# Slc35e2a, Solute carrier family 35 member E2A in Mus musculus

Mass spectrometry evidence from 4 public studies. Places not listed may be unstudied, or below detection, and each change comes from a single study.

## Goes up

- primary CD4+ T cells from mice transduced with an empty vector; CD3/CD28 activation for 48 h vs non-stimulated, empty vector: 2.1-fold (n=4)
- mouse EPP2 pancreatic cancer cells with doxycycline-induced Cas9; Elp3 knockout vs control, both with 50 nM rapamycin: 1.8-fold (n=5)

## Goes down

- tibial bone marrow of adult male C57BL/6JCrl mice; adenine-induced chronic kidney disease vs control diet, both vehicle-treated: 1.9-fold (n=5)

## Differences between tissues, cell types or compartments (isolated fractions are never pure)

- Mus musculus; kidney vs brain: 1.7-fold lower (n=2)